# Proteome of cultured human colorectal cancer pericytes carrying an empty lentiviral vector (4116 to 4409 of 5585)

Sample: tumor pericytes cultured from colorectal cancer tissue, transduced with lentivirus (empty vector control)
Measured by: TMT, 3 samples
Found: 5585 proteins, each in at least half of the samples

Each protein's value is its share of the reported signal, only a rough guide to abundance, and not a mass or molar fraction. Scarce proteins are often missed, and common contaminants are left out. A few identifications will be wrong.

Phenylalanine--tRNA ligase, mitochondrial (FARS2): 11 ppm; Ragulator complex protein LAMTOR4 (LAMTOR4): 11 ppm; Thioredoxin-related transmembrane protein 4 (TMX4): 11 ppm; U5 small nuclear ribonucleoprotein TSSC4 (TSSC4): 11 ppm; Cytospin-A (SPECC1L): 11 ppm; Sodium-dependent neutral amino acid transporter B(0)AT2 (SLC6A15): 11 ppm; Chromatin modification-related protein MEAF6 (MEAF6): 11 ppm; Histone H1.1 (H1-1): 11 ppm; Enoyl-[acyl-carrier-protein] reductase, mitochondrial (MECR): 11 ppm; NADH dehydrogenase [ubiquinone] 1 beta subcomplex subunit 7 (NDUFB7): 11 ppm; Beta-1,4-glucuronyltransferase 1 (B4GAT1): 11 ppm; Splicing factor YJU2 (YJU2): 11 ppm; MICOS complex subunit MIC13 (MICOS13): 11 ppm.
Lysosomal acid phosphatase (ACP2): 11 ppm; Mitochondrial ribosome-associated GTPase 1 (MTG1): 11 ppm; NADH dehydrogenase [ubiquinone] 1 beta subcomplex subunit 1 (NDUFB1): 11 ppm; DNA-binding protein REPIN1 (REPIN1): 11 ppm; N-alpha-acetyltransferase 20 (NAA20): 11 ppm; Formin-binding protein 4 (FNBP4): 11 ppm; Serine/threonine-protein kinase VRK2 (VRK2): 11 ppm; DDB1- and CUL4-associated factor 8 (DCAF8): 11 ppm; Threonylcarbamoyl-AMP synthase (YRDC): 11 ppm; NAD-dependent protein deacylase sirtuin-6 (SIRT6): 11 ppm; rRNA-processing protein FCF1 homolog (FCF1): 11 ppm; LysM and putative peptidoglycan-binding domain-containing protein 2 (LYSMD2): 11 ppm; Centrosomal protein of 55 kDa (CEP55): 11 ppm.
Zinc finger CCCH domain-containing protein 7B (ZC3H7B): 11 ppm; Coiled-coil domain-containing protein 134 (CCDC134): 11 ppm; General transcription factor 3C polypeptide 2 (GTF3C2): 11 ppm; Methyl-CpG-binding protein 2 (MECP2): 11 ppm; DIS3-like exonuclease 2 (DIS3L2): 11 ppm; Glial fibrillary acidic protein (GFAP): 11 ppm; Trafficking protein particle complex subunit 8 (TRAPPC8): 11 ppm; Small ribosomal subunit protein uS14m (MRPS14): 11 ppm; TSC22 domain family protein 1 (TSC22D1): 11 ppm; HEAT repeat-containing protein 5B (HEATR5B): 11 ppm; Ribonuclease P protein subunit p38 (RPP38): 11 ppm; Cyclin-A2 (CCNA2): 11 ppm; Protein OS-9 (OS9): 11 ppm.
Kinesin-like protein KIF20B (KIF20B): 11 ppm; Carnosine N-methyltransferase (CARNMT1): 11 ppm; Acyl-coenzyme A thioesterase MBLAC2 (MBLAC2): 11 ppm; Protein FAM32A (FAM32A): 11 ppm; Transcription factor Sp1 (SP1): 11 ppm; Gamma-aminobutyric acid receptor-associated protein-like 2 (GABARAPL2): 11 ppm; Dual specificity protein kinase CLK1 (CLK1): 11 ppm; Pseudouridylate synthase TRUB1 (TRUB1): 11 ppm; Active regulator of SIRT1 (RPS19BP1): 11 ppm; Zinc finger protein 806 (ZNF806): 10 ppm; Choline transporter-like protein 1 (SLC44A1): 10 ppm; Protein SLFN14 (SLFN14): 10 ppm; PRKC apoptosis WT1 regulator protein (PAWR): 10 ppm.
Cdc42 effector protein 4 (CDC42EP4): 10 ppm; Protein BRICK1 (BRK1): 10 ppm; Solute carrier family 12 member 7 (SLC12A7): 10 ppm; Heat shock 70 kDa protein 13 (HSPA13): 10 ppm; F-box only protein 30 (FBXO30): 10 ppm; Phosphorylase b kinase regulatory subunit alpha, skeletal muscle isoform (PHKA1): 10 ppm; Ribosyldihydronicotinamide dehydrogenase [quinone] (NQO2): 10 ppm; Phosphatidylglycerophosphatase and protein-tyrosine phosphatase 1 (PTPMT1): 10 ppm; Threonine synthase-like 1 (THNSL1): 10 ppm; Protein EFR3 homolog A (EFR3A): 10 ppm; Cytosolic iron-sulfur assembly component 2B (CIAO2B): 10 ppm; CCN family member 1 (CCN1): 10 ppm; Probable N-acetyltransferase 14 (NAT14): 10 ppm.
Zinc finger CCCH domain-containing protein 7A (ZC3H7A): 10 ppm; Zinc finger MYM-type protein 1 (ZMYM1): 10 ppm; Inosine triphosphate pyrophosphatase (ITPA): 10 ppm; Protein canopy homolog 4 (CNPY4): 10 ppm; Mitogen-activated protein kinase 9 (MAPK9): 10 ppm; Centrosomal protein of 41 kDa (CEP41): 10 ppm; Isobutyryl-CoA dehydrogenase, mitochondrial (ACAD8): 10 ppm; ER membrane protein complex subunit 4 (EMC4): 10 ppm; Ubiquitin-conjugating enzyme E2 G2 (UBE2G2): 10 ppm; GA-binding protein alpha chain (GABPA): 10 ppm; Mitochondrial import inner membrane translocase subunit Tim17-B (TIMM17B): 10 ppm; Non-structural maintenance of chromosomes element 4 homolog A (NSMCE4A): 10 ppm; Protein THEM6 (THEM6): 10 ppm.
Transmembrane protein 192 (TMEM192): 10 ppm; Argininosuccinate lyase (ASL): 10 ppm; 2-oxoisovalerate dehydrogenase subunit alpha, mitochondrial (BCKDHA): 10 ppm; TELO2-interacting protein 2 (TTI2): 10 ppm; Protein APCDD1-like (APCDD1L): 10 ppm; Transcription initiation factor TFIID subunit 4 (TAF4): 10 ppm; Protein YIPF4 (YIPF4): 10 ppm; DNA-directed RNA polymerase I subunit RPA43 (POLR1F): 10 ppm; Protein mono-ADP-ribosyltransferase PARP16 (PARP16): 10 ppm; Phosphorylase b kinase regulatory subunit beta (PHKB): 10 ppm; Rab-like protein 3 (RABL3): 10 ppm; Retrotransposon Gag-like protein 8C (RTL8C): 10 ppm; Vasorin (VASN): 10 ppm.
Immunity-related GTPase family Q protein (IRGQ): 10 ppm; Arginyl-tRNA--protein transferase 1 (ATE1): 10 ppm; Double-stranded RNA-binding protein Staufen homolog 2 (STAU2): 10 ppm; Histone acetyltransferase KAT7 (KAT7): 10 ppm; Ribosome production factor 1 (RPF1): 10 ppm; Armadillo repeat-containing X-linked protein 1 (ARMCX1): 10 ppm; Sodium-coupled neutral amino acid symporter 1 (SLC38A1): 10 ppm; Origin recognition complex subunit 4 (ORC4): 10 ppm; Xyloside xylosyltransferase 1 (XXYLT1): 10 ppm; Phosphatidylserine lipase ABHD16A (ABHD16A): 10 ppm; Thioredoxin reductase-like selenoprotein T (SELENOT): 10 ppm; Protein C-mannosyl-transferase DPY19L1 (DPY19L1): 10 ppm; Polyamine-transporting ATPase 13A3 (ATP13A3): 10 ppm.
Deoxyguanosine kinase, mitochondrial (DGUOK): 10 ppm; Integrator complex subunit 6 (INTS6): 10 ppm; Mortality factor 4-like protein 2 (MORF4L2): 10 ppm; Brefeldin A-inhibited guanine nucleotide-exchange protein 2 (ARFGEF2): 10 ppm; Anaphase-promoting complex subunit 2 (ANAPC2): 10 ppm; Calmodulin-regulated spectrin-associated protein 1 (CAMSAP1): 10 ppm; Ubiquitin-associated protein 1 (UBAP1): 10 ppm; Ceramide glucosyltransferase (UGCG): 10 ppm; V-type proton ATPase 116 kDa subunit a 2 (ATP6V0A2): 10 ppm; Ubiquinol-cytochrome c reductase complex assembly factor 1 (UQCC1): 10 ppm; Serine/threonine-protein kinase MRCK alpha (CDC42BPA): 10 ppm; Cell surface hyaluronidase CEMIP2 (CEMIP2): 10 ppm; Alpha-synuclein (SNCA): 10 ppm.
Nicotinamide/nicotinic acid mononucleotide adenylyltransferase 1 (NMNAT1): 10 ppm; Uncharacterized protein FLJ45252 (Q6ZSR9): 10 ppm; Transcriptional enhancer factor TEF-5 (TEAD3): 10 ppm; Sodium/potassium-transporting ATPase subunit beta-1 (ATP1B1): 10 ppm; Zinc finger FYVE domain-containing protein 16 (ZFYVE16): 9.9 ppm; Spermatogenesis-associated serine-rich protein 2 (SPATS2): 9.9 ppm; Secretory carrier-associated membrane protein 4 (SCAMP4): 9.9 ppm; ER membrane protein complex subunit 6 (EMC6): 9.9 ppm; Signal peptide peptidase-like 2A (SPPL2A): 9.9 ppm; GPI ethanolamine phosphate transferase 2, catalytic subunit (PIGG): 9.9 ppm; Inositol hexakisphosphate and diphosphoinositol-pentakisphosphate kinase 2 (PPIP5K2): 9.9 ppm; Egl nine homolog 1 (EGLN1): 9.9 ppm; Protein-tyrosine kinase 2-beta (PTK2B): 9.8 ppm.
Serum response factor-binding protein 1 (SRFBP1): 9.8 ppm; Sororin (CDCA5): 9.8 ppm; Divergent protein kinase domain 2A (DIPK2A): 9.8 ppm; Type 1 phosphatidylinositol 4,5-bisphosphate 4-phosphatase (PIP4P1): 9.8 ppm; Ubiquitin carboxyl-terminal hydrolase 22 (USP22): 9.8 ppm; Dedicator of cytokinesis protein 1 (DOCK1): 9.8 ppm; Unconventional myosin-VI (MYO6): 9.8 ppm; Perilipin-2 (PLIN2): 9.8 ppm; Something about silencing protein 10 (UTP3): 9.8 ppm; Carbohydrate sulfotransferase 14 (CHST14): 9.8 ppm; Retinal rod rhodopsin-sensitive cGMP 3',5'-cyclic phosphodiesterase subunit delta (PDE6D): 9.8 ppm; Mitochondrial fission regulator 1-like (MTFR1L): 9.8 ppm; Autophagy protein 5 (ATG5): 9.8 ppm.
Iron-sulfur cluster assembly enzyme ISCU (ISCU): 9.8 ppm; Transcription initiation factor TFIID subunit 10 (TAF10): 9.7 ppm; Diphosphoinositol polyphosphate phosphohydrolase 1 (NUDT3): 9.7 ppm; E3 ubiquitin-protein ligase TRIM34 (TRIM34): 9.7 ppm; MARCKS-related protein (MARCKSL1): 9.7 ppm; rRNA N(6)-adenosine-methyltransferase ZCCHC4 (ZCCHC4): 9.7 ppm; Cold-inducible RNA-binding protein (CIRBP): 9.7 ppm; Adaptin ear-binding coat-associated protein 1 (NECAP1): 9.7 ppm; EH domain-binding protein 1-like protein 1 (EHBP1L1): 9.7 ppm; Mitochondrial pyruvate carrier 2 (MPC2): 9.7 ppm; Syntaxin-8 (STX8): 9.7 ppm; Myristoylated alanine-rich C-kinase substrate (MARCKS): 9.7 ppm; Glycolipid transfer protein (GLTP): 9.7 ppm.
Large ribosomal subunit protein uL30m (MRPL30): 9.7 ppm; Pleckstrin homology domain-containing family A member 5 (PLEKHA5): 9.7 ppm; Dolichyl pyrophosphate Glc1Man9GlcNAc2 alpha-1,3-glucosyltransferase (ALG8): 9.6 ppm; Histone-lysine N-methyltransferase NSD3 (NSD3): 9.6 ppm; Branched-chain alpha-ketoacid dehydrogenase kinase (BCKDK): 9.6 ppm; Centrin-3 (CETN3): 9.6 ppm; Zinc finger MYM-type protein 4 (ZMYM4): 9.6 ppm; COMM domain-containing protein 10 (COMMD10): 9.6 ppm; Abl interactor 2 (ABI2): 9.6 ppm; Probable E3 ubiquitin-protein ligase IRF2BPL (IRF2BPL): 9.6 ppm; RNA polymerase II-associated protein 1 (RPAP1): 9.6 ppm; Ras-related protein Rab-7L1 (RAB29): 9.5 ppm; Tropomyosin alpha-1 chain (TPM1): 9.5 ppm.
Mitochondrial import inner membrane translocase subunit Tim23 (TIMM23): 9.5 ppm; Protein odr-4 homolog (ODR4): 9.5 ppm; Protein CUSTOS (CUSTOS): 9.5 ppm; Small ribosomal subunit protein bS18m (MRPS18C): 9.5 ppm; H(+)/Cl(-) exchange transporter 7 (CLCN7): 9.5 ppm; Splicing regulatory glutamine/lysine-rich protein 1 (SREK1): 9.5 ppm; HAUS augmin-like complex subunit 8 (HAUS8): 9.5 ppm; Decreased expression in renal and prostate cancer protein (DERPC): 9.5 ppm; Chronophin (PDXP): 9.5 ppm; Acyl-coenzyme A thioesterase 8 (ACOT8): 9.5 ppm; 2-aminoethanethiol dioxygenase (ADO): 9.5 ppm; Serine/threonine-protein kinase tousled-like 1 (TLK1): 9.5 ppm; NADPH:adrenodoxin oxidoreductase, mitochondrial (FDXR): 9.5 ppm.
Polycomb protein SUZ12 (SUZ12): 9.5 ppm; RNA demethylase ALKBH5 (ALKBH5): 9.4 ppm; BTB/POZ domain-containing protein KCTD9 (KCTD9): 9.4 ppm; Neuron navigator 3 (NAV3): 9.4 ppm; Cysteine-rich protein 1 (CRIP1): 9.4 ppm; Protein lin-7 homolog A (LIN7A): 9.4 ppm; Arf-GAP with GTPase, ANK repeat and PH domain-containing protein 3 (AGAP3): 9.4 ppm; Mediator of RNA polymerase II transcription subunit 20 (MED20): 9.4 ppm; BTB/POZ domain-containing protein KCTD5 (KCTD5): 9.4 ppm; PTB domain-containing engulfment adapter protein 1 (GULP1): 9.4 ppm; Zinc finger HIT domain-containing protein 2 (ZNHIT2): 9.4 ppm; Vacuolar protein sorting-associated protein 33A (VPS33A): 9.4 ppm; Non-structural maintenance of chromosomes element 1 homolog (NSMCE1): 9.3 ppm.
High mobility group protein 20A (HMG20A): 9.3 ppm; Ubiquitin-conjugating enzyme E2 J1 (UBE2J1): 9.3 ppm; Glutathione S-transferase theta-1 (GSTT1): 9.3 ppm; WD repeat-containing protein 89 (WDR89): 9.3 ppm; 3-keto-steroid reductase/17-beta-hydroxysteroid dehydrogenase 7 (HSD17B7): 9.3 ppm; UDP-glucuronic acid decarboxylase 1 (UXS1): 9.3 ppm; Regulator of MON1-CCZ1 complex (RMC1): 9.3 ppm; Pleckstrin homology-like domain family A member 2 (PHLDA2): 9.2 ppm; RAB7A-interacting MON1-CCZ1 complex subunit 1 (RIMOC1): 9.2 ppm; Dual specificity protein kinase CLK3 (CLK3): 9.2 ppm; Branched-chain-amino-acid aminotransferase, cytosolic (BCAT1): 9.2 ppm; Inhibitor of nuclear factor kappa-B kinase subunit alpha (CHUK): 9.2 ppm; Dolichyl pyrophosphate Man9GlcNAc2 alpha-1,3-glucosyltransferase (ALG6): 9.2 ppm.
Integrator complex subunit 9 (INTS9): 9.2 ppm; Receptor-type tyrosine-protein phosphatase alpha (PTPRA): 9.2 ppm; NAD-dependent protein deacetylase sirtuin-2 (SIRT2): 9.2 ppm; Isochorismatase domain-containing protein 2 (ISOC2): 9.2 ppm; C2 domain-containing protein 5 (C2CD5): 9.2 ppm; Iron-sulfur cluster assembly 1 homolog, mitochondrial (ISCA1): 9.2 ppm; Phosphatidylinositol 5-phosphate 4-kinase type-2 alpha (PIP4K2A): 9.2 ppm; Reduced folate transporter (SLC19A1): 9.1 ppm; Coronin-7 (CORO7): 9.1 ppm; Serine dehydratase-like (SDSL): 9.1 ppm; Forkhead box protein F1 (FOXF1): 9.1 ppm; Phosphoribosyl pyrophosphate synthase-associated protein 1 (PRPSAP1): 9.1 ppm; DNA-directed RNA polymerase III subunit RPC5 (POLR3E): 9.1 ppm.
Triokinase/FMN cyclase (TKFC): 9.1 ppm; Tyrosine-protein phosphatase non-receptor type 9 (PTPN9): 9.1 ppm; Histone-lysine N-methyltransferase SETD2 (SETD2): 9 ppm; Target of Myb1 membrane trafficking protein (TOM1): 9 ppm; Syndetin (VPS50): 9 ppm; ARF GTPase-activating protein GIT2 (GIT2): 9 ppm; DNA topoisomerase 3-alpha (TOP3A): 9 ppm; RNA-binding protein 7 (RBM7): 8.9 ppm; SH2 domain-containing protein 4A (SH2D4A): 8.9 ppm; Thioredoxin reductase 2, mitochondrial (TXNRD2): 8.9 ppm; GA-binding protein subunit beta-1 (GABPB1): 8.9 ppm; Polyribonucleotide 5'-hydroxyl-kinase Clp1 (CLP1): 8.9 ppm; UPF0489 protein C5orf22 (C5orf22): 8.9 ppm.
Cyclin-dependent kinase 2-associated protein 2 (CDK2AP2): 8.9 ppm; Protein sprouty homolog 2 (SPRY2): 8.9 ppm; Golgi-associated plant pathogenesis-related protein 1 (GLIPR2): 8.8 ppm; Transcription termination factor 2 (TTF2): 8.8 ppm; Integrator complex subunit 2 (INTS2): 8.8 ppm; Protein mono-ADP-ribosyltransferase PARP12 (PARP12): 8.8 ppm; Transgelin (TAGLN): 8.8 ppm; COMM domain-containing protein 6 (COMMD6): 8.8 ppm; COP9 signalosome complex subunit 7b (COPS7B): 8.8 ppm; Deaminated glutathione amidase (NIT1): 8.8 ppm; NF-X1-type zinc finger protein NFXL1 (NFXL1): 8.8 ppm; Nectin-3 (NECTIN3): 8.8 ppm; Transcription elongation factor SPT4 (SUPT4H1): 8.8 ppm.
Bromodomain adjacent to zinc finger domain protein 2A (BAZ2A): 8.8 ppm; Stromal membrane-associated protein 1 (SMAP1): 8.8 ppm; Leucine-rich repeat-containing protein 20 (LRRC20): 8.7 ppm; Cytosolic iron-sulfur assembly component 2A (CIAO2A): 8.7 ppm; E3 ubiquitin-protein ligase Itchy homolog (ITCH): 8.7 ppm; ER degradation-enhancing alpha-mannosidase-like protein 3 (EDEM3): 8.7 ppm; Serine/threonine-protein kinase D2 (PRKD2): 8.7 ppm; Complement C1s subcomponent (C1S): 8.7 ppm; Keratinocyte-associated transmembrane protein 2 (KCT2): 8.7 ppm; Nebulin (NEB): 8.7 ppm; Dystroglycan 1 (DAG1): 8.6 ppm; Protein ecdysoneless homolog (ECD): 8.6 ppm; Ribonuclease H2 subunit C (RNASEH2C): 8.6 ppm.
Transcription factor Jun (JUN): 8.6 ppm; Glutamyl-tRNA(Gln) amidotransferase subunit A, mitochondrial (QRSL1): 8.6 ppm; Mitotic checkpoint serine/threonine-protein kinase BUB1 (BUB1): 8.6 ppm; Transcription elongation factor A protein-like 4 (TCEAL4): 8.6 ppm; Serine/threonine-protein kinase 25 (STK25): 8.6 ppm; DnaJ homolog subfamily C member 17 (DNAJC17): 8.6 ppm; Cytochrome c oxidase assembly protein COX11, mitochondrial (COX11): 8.6 ppm; Monoacylglycerol lipase ABHD6 (ABHD6): 8.5 ppm; Transmembrane and ubiquitin-like domain-containing protein 1 (TMUB1): 8.5 ppm; FAS-associated death domain protein (FADD): 8.5 ppm; DNA replication complex GINS protein PSF3 (GINS3): 8.5 ppm; Mediator of RNA polymerase II transcription subunit 18 (MED18): 8.5 ppm; Pseudouridylate synthase RPUSD2 (RPUSD2): 8.5 ppm.
Kinesin-like protein KIF1B (KIF1B): 8.5 ppm; Large ribosomal subunit protein bL32m (MRPL32): 8.5 ppm; Mitochondrial import inner membrane translocase subunit Tim22 (TIMM22): 8.5 ppm; Protein phosphatase EYA3 (EYA3): 8.4 ppm; Polypyrimidine tract-binding protein 3 (PTBP3): 8.4 ppm; Serine hydrolase RBBP9 (RBBP9): 8.4 ppm; Acyl-coenzyme A diphosphatase NUDT19 (NUDT19): 8.4 ppm; Craniofacial development protein 1 (CFDP1): 8.4 ppm; TSC22 domain family protein 2 (TSC22D2): 8.4 ppm; Protein zyg-11 homolog B (ZYG11B): 8.4 ppm; Anthrax toxin receptor 2 (ANTXR2): 8.4 ppm; Cell cycle control protein 50A (TMEM30A): 8.4 ppm; Beta-centractin (ACTR1B): 8.4 ppm.
Vacuolar ATPase assembly protein VMA12 (VMA12): 8.4 ppm; Serine protease 23 (PRSS23): 8.3 ppm; CXADR-like membrane protein (CLMP): 8.3 ppm; Pre-B-cell leukemia transcription factor-interacting protein 1 (PBXIP1): 8.3 ppm; Junction plakoglobin (JUP): 8.3 ppm; Actin-related protein 8 (ACTR8): 8.3 ppm; Ras GTPase-activating protein 3 (RASA3): 8.3 ppm; Protein MTSS 2 (MTSS2): 8.2 ppm.